# Membrane-attached protein (BCAM0505) in Burkholderia cenocepacia

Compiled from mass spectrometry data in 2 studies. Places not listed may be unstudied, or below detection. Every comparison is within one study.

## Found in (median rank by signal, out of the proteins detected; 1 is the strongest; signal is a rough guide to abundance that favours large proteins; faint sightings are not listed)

cultured cells — #410 of 2200 (2 studies, 280 to 540)

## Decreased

pglL deletion vs wild type, in Burkholderia cenocepacia K56-2 whole cells grown in LB: 1.8× (n=5)
OGC deletion vs wild type, in Burkholderia cenocepacia K56-2 whole cells grown in LB: 3× (n=5)
pglL and OGC double deletion vs wild type, in Burkholderia cenocepacia K56-2 whole cells grown in LB: 2.9× (n=5)